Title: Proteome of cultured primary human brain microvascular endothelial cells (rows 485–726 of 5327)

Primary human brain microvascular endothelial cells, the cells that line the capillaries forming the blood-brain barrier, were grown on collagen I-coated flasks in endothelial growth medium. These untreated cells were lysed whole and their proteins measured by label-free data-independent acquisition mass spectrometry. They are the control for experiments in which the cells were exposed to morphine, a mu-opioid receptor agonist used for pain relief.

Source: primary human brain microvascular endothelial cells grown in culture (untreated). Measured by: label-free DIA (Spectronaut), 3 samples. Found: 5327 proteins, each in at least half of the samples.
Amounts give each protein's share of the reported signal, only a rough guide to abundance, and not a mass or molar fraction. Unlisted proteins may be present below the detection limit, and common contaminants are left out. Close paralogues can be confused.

485. RPL17, Large ribosomal subunit protein uL22 [P18621]: 0.034%
486. KRT18, Keratin, type I cytoskeletal 18 [P05783]: 0.034%
487. SRSF2, Serine/arginine-rich splicing factor 2 [Q01130]: 0.034%
488. RPL35A, Large ribosomal subunit protein eL33 [P18077]: 0.034%
489. PSMB5, Proteasome subunit beta type-5 [P28074]: 0.034%
490. EHD1, EH domain-containing protein 1 [Q9H4M9]: 0.034%
491. DSTN, Destrin [P60981]: 0.034%
492. CDC37, Hsp90 co-chaperone Cdc37 [Q16543]: 0.034%
493. NARS1, Asparagine--tRNA ligase, cytoplasmic [O43776]: 0.034%
494. UBE2L3, Ubiquitin-conjugating enzyme E2 L3 [P68036]: 0.034%
495. YARS1, Tyrosine--tRNA ligase, cytoplasmic [P54577]: 0.034%
496. ANP32A, Acidic leucine-rich nuclear phosphoprotein 32 family member A [P39687]: 0.034%
497. S100A11, Protein S100-A11 [P31949]: 0.034%
498. RNPEP, Aminopeptidase B [Q9H4A4]: 0.034%
499. PGLS, 6-phosphogluconolactonase [O95336]: 0.034%
500. NNMT, Nicotinamide N-methyltransferase [P40261]: 0.034%
501. ITGAV, Integrin alpha-V [P06756]: 0.033%
502. RAB5C, Ras-related protein Rab-5C [P51148]: 0.033%
503. LAMP2, Lysosome-associated membrane glycoprotein 2 [P13473]: 0.033%
504. PDLIM1, PDZ and LIM domain protein 1 [O00151]: 0.033%
505. HNRNPL, Heterogeneous nuclear ribonucleoprotein L [P14866]: 0.033%
506. ATP2A2, Sarcoplasmic/endoplasmic reticulum calcium ATPase 2 [P16615]: 0.033%
507. COTL1, Coactosin-like protein [Q14019]: 0.033%
508. TJP2, Tight junction protein 2 [Q9UDY2]: 0.033%
509. MAPRE1, Microtubule-associated protein RP/EB family member 1 [Q15691]: 0.033%
510. TPR, Nucleoprotein TPR [P12270]: 0.033%
511. RAC2, Ras-related C3 botulinum toxin substrate 2 [P15153]: 0.033%
512. CDH5, Cadherin-5 [P33151]: 0.033%
513. ICAM2, Intercellular adhesion molecule 2 [P13598]: 0.033%
514. UQCRC1, Cytochrome b-c1 complex subunit 1, mitochondrial [P31930]: 0.033%
515. TFRC, Transferrin receptor protein 1 [P02786]: 0.033%
516. LARS1, Leucine--tRNA ligase, cytoplasmic [Q9P2J5]: 0.033%
517. PARP1, Poly [ADP-ribose] polymerase 1 [P09874]: 0.032%
518. HNRNPUL2, Heterogeneous nuclear ribonucleoprotein U-like protein 2 [Q1KMD3]: 0.032%
519. CYCS, Cytochrome c [P99999]: 0.032%
520. ATP5F1C, ATP synthase F(1) complex subunit gamma, mitochondrial [P36542]: 0.032%
521. HUWE1, E3 ubiquitin-protein ligase HUWE1 [Q7Z6Z7]: 0.032%
522. mars.01 [_GFVLQDTVEQLR_.2]: 0.032%
523. ARPC3, Actin-related protein 2/3 complex subunit 3 [O15145]: 0.032%
524. PLOD2, Procollagen-lysine,2-oxoglutarate 5-dioxygenase 2 [O00469]: 0.032%
525. ACE, Angiotensin-converting enzyme [P12821]: 0.032%
526. PROCR, Endothelial protein C receptor [Q9UNN8]: 0.032%
527. NAP1L1, Nucleosome assembly protein 1-like 1 [P55209]: 0.032%
528. ERH, Enhancer of rudimentary homolog [P84090]: 0.032%
529. EFEMP1, EGF-containing fibulin-like extracellular matrix protein 1 [Q12805]: 0.032%
530. ELAVL1, ELAV-like protein 1 [Q15717]: 0.032%
531. CSE1L, Exportin-2 [P55060]: 0.032%
532. PSMC6, 26S proteasome regulatory subunit 10B [P62333]: 0.031%
533. ATP6V1B2, V-type proton ATPase subunit B, brain isoform [P21281]: 0.031%
534. FABP4, Fatty acid-binding protein, adipocyte [P15090]: 0.031%
535. IGF2BP3, Insulin-like growth factor 2 mRNA-binding protein 3 [O00425]: 0.031%
536. IMMT, MICOS complex subunit MIC60 [Q16891]: 0.031%
537. H2BC20P/H2BC19P, Putative histone H2B type 2-C [Q6DN03]: 0.031%
538. PSMC3, 26S proteasome regulatory subunit 6A [P17980]: 0.031%
539. NACA [_SPASDTYIVFGEAK_.2]: 0.031%
540. PSAP, Prosaposin [P07602]: 0.031%
541. DNM2, Dynamin-2 [P50570]: 0.031%
542. CLTA, Clathrin light chain A [P09496]: 0.031%
543. ANXA11, Annexin A11 [P50995]: 0.031%
544. SLC25A6, ADP/ATP translocase 3 [P12236]: 0.031%
545. SDCBP, Syntenin-1 [O00560]: 0.03%
546. PPM1F, Protein phosphatase 1F [P49593]: 0.03%
547. PRPF19, Pre-mRNA-processing factor 19 [Q9UMS4]: 0.03%
548. AHSA1, Activator of 90 kDa heat shock protein ATPase homolog 1 [O95433]: 0.03%
549. ACO1, Cytoplasmic aconitate hydratase [P21399]: 0.03%
550. CNDP2, Cytosolic non-specific dipeptidase [Q96KP4]: 0.03%
551. GIMAP4, GTPase IMAP family member 4 [Q9NUV9]: 0.03%
552. ACO2, Aconitate hydratase, mitochondrial [Q99798]: 0.03%
553. TNPO1, Transportin-1 [Q92973]: 0.03%
554. PSMC5, 26S proteasome regulatory subunit 8 [P62195]: 0.03%
555. PSMD6, 26S proteasome non-ATPase regulatory subunit 6 [Q15008]: 0.03%
556. YWHAH, 14-3-3 protein eta [Q04917]: 0.03%
557. CORO1B, Coronin-1B [Q9BR76]: 0.03%
558. ESD, S-formylglutathione hydrolase [P10768]: 0.029%
559. VDAC3, Non-selective voltage-gated ion channel VDAC3 [Q9Y277]: 0.029%
560. LASP1, LIM and SH3 domain protein 1 [Q14847]: 0.029%
561. NDUFS1, NADH-ubiquinone oxidoreductase 75 kDa subunit, mitochondrial [P28331]: 0.029%
562. MOGS, Mannosyl-oligosaccharide glucosidase [Q13724]: 0.029%
563. RAB6A, Ras-related protein Rab-6A [P20340]: 0.029%
564. UGDH, UDP-glucose 6-dehydrogenase [O60701]: 0.029%
565. FHL2, Four and a half LIM domains protein 2 [Q14192]: 0.029%
566. ACTR2, Actin-related protein 2 [P61160]: 0.029%
567. KTN1, Kinectin [Q86UP2]: 0.029%
568. RPL28, Large ribosomal subunit protein eL28 [P46779]: 0.029%
569. KARS1, Lysine--tRNA ligase [Q15046]: 0.029%
570. MAT2A, S-adenosylmethionine synthase isoform type-2 [P31153]: 0.029%
571. FDPS, Farnesyl pyrophosphate synthase [P14324]: 0.029%
572. AK1, Adenylate kinase isoenzyme 1 [P00568]: 0.029%
573. SEPTIN2, Septin-2 [Q15019]: 0.029%
574. GNB1, Guanine nucleotide-binding protein G(I)/G(S)/G(T) subunit beta-1 [P62873]: 0.029%
575. CBR1, Carbonyl reductase [NADPH] 1 [P16152]: 0.029%
576. RBM14, RNA-binding protein 14 [Q96PK6]: 0.029%
577. EIF4A3, Eukaryotic initiation factor 4A-III [P38919]: 0.029%
578. ALDH18A1, Delta-1-pyrroline-5-carboxylate synthase [P54886]: 0.029%
579. NT5E, 5'-nucleotidase [P21589]: 0.029%
580. AP2A2, AP-2 complex subunit alpha-2 [O94973]: 0.028%
581. ETFB, Electron transfer flavoprotein subunit beta [P38117]: 0.028%
582. NSF, Vesicle-fusing ATPase [P46459]: 0.028%
583. JPT1, Jupiter microtubule associated homolog 1 [Q9UK76]: 0.028%
584. LTA4H, Leukotriene A-4 hydrolase [P09960]: 0.028%
585. FUBP3, Far upstream element-binding protein 3 [Q96I24]: 0.028%
586. EIF3L, Eukaryotic translation initiation factor 3 subunit L [Q9Y262]: 0.028%
587. SRP14, Signal recognition particle 14 kDa protein [P37108]: 0.028%
588. SAMD9, Sterile alpha motif domain-containing protein 9 [Q5K651]: 0.028%
589. AARS1, Alanine--tRNA ligase, cytoplasmic [P49588]: 0.028%
590. CACYBP, Calcyclin-binding protein [Q9HB71]: 0.028%
591. RANGAP1, Ran GTPase-activating protein 1 [P46060]: 0.028%
592. ACADVL, Very long-chain specific acyl-CoA dehydrogenase, mitochondrial [P49748]: 0.028%
593. SOD1, Superoxide dismutase [Cu-Zn] [P00441]: 0.028%
594. CD109, CD109 antigen [Q6YHK3]: 0.028%
595. RPL35, Large ribosomal subunit protein uL29 [P42766]: 0.027%
596. MMP14, Matrix metalloproteinase-14 [P50281]: 0.027%
597. DYNLL1, Dynein light chain 1, cytoplasmic [P63167]: 0.027%
598. SNX3, Sorting nexin-3 [O60493]: 0.027%
599. ACAT1, Acetyl-CoA acetyltransferase, mitochondrial [P24752]: 0.027%
600. FBLIM1, Filamin-binding LIM protein 1 [Q8WUP2]: 0.027%
601. SH3GL1, Endophilin-A2 [Q99961]: 0.027%
602. SPARC, SPARC [P09486]: 0.027%
603. ST13, Hsc70-interacting protein [P50502]: 0.027%
604. SRRM2, Serine/arginine repetitive matrix protein 2 [Q9UQ35]: 0.027%
605. AKR1A1, Aldo-keto reductase family 1 member A1 [P14550]: 0.027%
606. TUBB2A, Tubulin beta-2A chain [Q13885]: 0.027%
607. SRSF7, Serine/arginine-rich splicing factor 7 [Q16629]: 0.027%
608. BSG, Basigin [P35613]: 0.027%
609. YBX1, Y-box-binding protein 1 [P67809]: 0.027%
610. SRSF6, Serine/arginine-rich splicing factor 6 [Q13247]: 0.027%
611. EZR, Ezrin [P15311]: 0.026%
612. P3H1, Prolyl 3-hydroxylase 1 [Q32P28]: 0.026%
613. MAPK1, Mitogen-activated protein kinase 1 [P28482]: 0.026%
614. PSMA5, Proteasome subunit alpha type-5 [P28066]: 0.026%
615. NID1, Nidogen-1 [P14543]: 0.026%
616. ACOT7, Cytosolic acyl coenzyme A thioester hydrolase [O00154]: 0.026%
617. PSMD13, 26S proteasome non-ATPase regulatory subunit 13 [Q9UNM6]: 0.026%
618. SF3B2, Splicing factor 3B subunit 2 [Q13435]: 0.026%
619. NOMO1, BOS complex subunit NOMO1 [Q15155]: 0.026%
620. PFAS, Phosphoribosylformylglycinamidine synthase [O15067]: 0.026%
621. EFHD2, EF-hand domain-containing protein D2 [Q96C19]: 0.026%
622. TMEM43, Transmembrane protein 43 [Q9BTV4]: 0.026%
623. SSR4, Translocon-associated protein subunit delta [P51571]: 0.026%
624. THRAP3, Thyroid hormone receptor-associated protein 3 [Q9Y2W1]: 0.026%
625. ECHS1, Enoyl-CoA hydratase, mitochondrial [P30084]: 0.025%
626. UQCRC2, Cytochrome b-c1 complex subunit 2, mitochondrial [P22695]: 0.025%
627. FARSB, Phenylalanine--tRNA ligase beta subunit [Q9NSD9]: 0.025%
628. ETF1, Eukaryotic peptide chain release factor subunit 1 [P62495]: 0.025%
629. EEA1, Early endosome antigen 1 [Q15075]: 0.025%
630. ECE1, Endothelin-converting enzyme 1 [P42892]: 0.025%
631. PSMA2, Proteasome subunit alpha type-2 [P25787]: 0.025%
632. COX4I1, Cytochrome c oxidase subunit 4 isoform 1, mitochondrial [P13073]: 0.025%
633. DNAJB4, DnaJ homolog subfamily B member 4 [Q9UDY4]: 0.025%
634. ATAD3A, ATPase family AAA domain-containing protein 3A [Q9NVI7]: 0.025%
635. COX5B, Cytochrome c oxidase subunit 5B, mitochondrial [P10606]: 0.025%
636. TMED9, Transmembrane emp24 domain-containing protein 9 [Q9BVK6]: 0.025%
637. MCM3, DNA replication licensing factor MCM3 [P25205]: 0.025%
638. MAPK3, Mitogen-activated protein kinase 3 [P27361]: 0.025%
639. SRI, Sorcin [P30626]: 0.025%
640. PSMD8, 26S proteasome non-ATPase regulatory subunit 8 [P48556]: 0.025%
641. NUDC, Nuclear migration protein nudC [Q9Y266]: 0.025%
642. AHNAK2, Protein AHNAK2 [Q8IVF2]: 0.025%
643. RPL34, Large ribosomal subunit protein eL34 [P49207]: 0.025%
644. PLXND1, Plexin-D1 [Q9Y4D7]: 0.025%
645. TRAP1, Heat shock protein 75 kDa, mitochondrial [Q12931]: 0.025%
646. EIF4B, Eukaryotic translation initiation factor 4B [P23588]: 0.025%
647. DDX21, Nucleolar RNA helicase 2 [Q9NR30]: 0.025%
648. NAPA, Alpha-soluble NSF attachment protein [P54920]: 0.025%
649. GLG1, Golgi apparatus protein 1 [Q92896]: 0.025%
650. KRT7, Keratin, type II cytoskeletal 7 [P08729]: 0.025%
651. FKBP4, Peptidyl-prolyl cis-trans isomerase FKBP4 [Q02790]: 0.025%
652. AP2A1, AP-2 complex subunit alpha-1 [O95782]: 0.025%
653. UTRN, Utrophin [P46939]: 0.025%
654. DNM1L, Dynamin-1-like protein [O00429]: 0.025%
655. NSFL1C, NSFL1 cofactor p47 [Q9UNZ2]: 0.025%
656. SCCPDH, Saccharopine dehydrogenase-like oxidoreductase [Q8NBX0]: 0.024%
657. APRT, Adenine phosphoribosyltransferase [P07741]: 0.024%
658. SERBP1, SERPINE1 mRNA-binding protein 1 [Q8NC51]: 0.024%
659. NPLOC4, Nuclear protein localization protein 4 homolog [Q8TAT6]: 0.024%
660. HINT1, Adenosine 5'-monophosphoramidase HINT1 [P49773]: 0.024%
661. ABCE1, ATP-binding cassette sub-family E member 1 [P61221]: 0.024%
662. PML, Protein PML [P29590]: 0.024%
663. RPS23, Small ribosomal subunit protein uS12 [P62266]: 0.024%
664. RANBP2, E3 SUMO-protein ligase RanBP2 [P49792]: 0.024%
665. APEX1, DNA repair nuclease/redox regulator APEX1 [P27695]: 0.024%
666. TPM1, Tropomyosin alpha-1 chain [P09493]: 0.024%
667. GNS, N-acetylglucosamine-6-sulfatase [P15586]: 0.024%
668. RTCB, RNA-splicing ligase RtcB homolog [Q9Y3I0]: 0.024%
669. UPF1, Regulator of nonsense transcripts 1 [Q92900]: 0.024%
670. FUS, RNA-binding protein FUS [P35637]: 0.024%
671. MBOAT7, Membrane-bound acylglycerophosphatidylinositol O-acyltransferase MBOAT7 [Q96N66]: 0.024%
672. SEC61A1, Protein transport protein Sec61 subunit alpha isoform 1 [P61619]: 0.024%
673. NUCB1, Nucleobindin-1 [Q02818]: 0.024%
674. EIF6, Eukaryotic translation initiation factor 6 [P56537]: 0.024%
675. ANXA7, Annexin A7 [P20073]: 0.024%
676. COMT, Catechol O-methyltransferase [P21964]: 0.024%
677. FKBP3, Peptidyl-prolyl cis-trans isomerase FKBP3 [Q00688]: 0.024%
678. PGM2, Phosphopentomutase [Q96G03]: 0.024%
679. HNRNPR, Heterogeneous nuclear ribonucleoprotein R [O43390]: 0.024%
680. IFI16, Gamma-interferon-inducible protein 16 [Q16666]: 0.023%
681. FDXR, NADPH:adrenodoxin oxidoreductase, mitochondrial [P22570]: 0.023%
682. OTUB1, Ubiquitin thioesterase OTUB1 [Q96FW1]: 0.023%
683. PDLIM4, PDZ and LIM domain protein 4 [P50479]: 0.023%
684. TXNL1, Thioredoxin-like protein 1 [O43396]: 0.023%
685. RAD23B, UV excision repair protein RAD23 homolog B [P54727]: 0.023%
686. ACAT2, Acetyl-CoA acetyltransferase, cytosolic [Q9BWD1]: 0.023%
687. ARF4, ADP-ribosylation factor 4 [P18085]: 0.023%
688. AKAP2 [_NAPSLPSR_.2]: 0.023%
689. DLST, Dihydrolipoyllysine-residue succinyltransferase component of 2-oxoglutarate dehydrogenase complex, mitochondrial [P36957]: 0.023%
690. TPD52L2, Tumor protein D54 [O43399]: 0.023%
691. KPNA2, Importin subunit alpha-1 [P52292]: 0.023%
692. SARNP, SAP domain-containing ribonucleoprotein [P82979]: 0.023%
693. IPO7, Importin-7 [O95373]: 0.023%
694. TWF2, Twinfilin-2 [Q6IBS0]: 0.023%
695. EIF4H, Eukaryotic translation initiation factor 4H [Q15056]: 0.023%
696. LAMA4, Laminin subunit alpha-4 [Q16363]: 0.023%
697. CTPS1, CTP synthase 1 [P17812]: 0.023%
698. STAB1, Stabilin-1 [Q9NY15]: 0.022%
699. LRRC47, Leucine-rich repeat-containing protein 47 [Q8N1G4]: 0.022%
700. ACSL3, Fatty acid CoA ligase Acsl3 [O95573]: 0.022%
701. TBCA, Tubulin-specific chaperone A [O75347]: 0.022%
702. ARL6IP5, PRA1 family protein 3 [O75915]: 0.022%
703. FLII, Protein flightless-1 homolog [Q13045]: 0.022%
704. TMEM189-UBE2V1 [_YPEAPPFVR_.2]: 0.022%
705. SUGT1, Protein SGT1 homolog [Q9Y2Z0]: 0.022%
706. SSBP1, Single-stranded DNA-binding protein, mitochondrial [Q04837]: 0.022%
707. TXNDC17, Thioredoxin domain-containing protein 17 [Q9BRA2]: 0.022%
708. SNRPN/SNRPB, Small nuclear ribonucleoprotein-associated protein N [P63162]: 0.022%
709. SRM, Spermidine synthase [P19623]: 0.022%
710. SCARB2, Lysosome membrane protein 2 [Q14108]: 0.022%
711. SERPINB6, Serpin B6 [P35237]: 0.022%
712. HMGA1, High mobility group protein HMG-I/HMG-Y [P17096]: 0.022%
713. RPL9, Large ribosomal subunit protein uL6 [P32969]: 0.022%
714. HSD17B10, 3-hydroxyacyl-CoA dehydrogenase type-2 [Q99714]: 0.022%
715. OLA1, Obg-like ATPase 1 [Q9NTK5]: 0.022%
716. MMRN2, Multimerin-2 [Q9H8L6]: 0.022%
717. RPS29, Small ribosomal subunit protein uS14 [P62273]: 0.022%
718. NUDT4, Diphosphoinositol polyphosphate phosphohydrolase 2 [Q9NZJ9]: 0.022%
719. ARPC5, Actin-related protein 2/3 complex subunit 5 [O15511]: 0.022%
720. PITRM1, Presequence protease, mitochondrial [Q5JRX3]: 0.021%
721. PRKAR1A, cAMP-dependent protein kinase type I-alpha regulatory subunit [P10644]: 0.021%
722. DBI, Acyl-CoA-binding protein [P07108]: 0.021%
723. CSRP1, Cysteine and glycine-rich protein 1 [P21291]: 0.021%
724. USP14, Ubiquitin carboxyl-terminal hydrolase 14 [P54578]: 0.021%
725. NASP, Nuclear autoantigenic sperm protein [P49321]: 0.021%
726. LONP1, Lon protease homolog, mitochondrial [P36776]: 0.021%